**Tc00.1047053508955.20 BAR domain-containing protein, Trypanosoma cruzi**

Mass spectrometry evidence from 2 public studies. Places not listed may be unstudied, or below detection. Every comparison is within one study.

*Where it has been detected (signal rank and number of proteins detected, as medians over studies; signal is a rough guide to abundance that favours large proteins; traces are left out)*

epimastigotes  no. 240 of 7500 (1 study)
amastigotes  no. 290 of 4700 (1 study)
trypomastigotes  no. 390 of 3400 (1 study)
cultured cells  no. 310 of 1900 (1 study)
cultured cells  no. 880 of 1900 (1 study)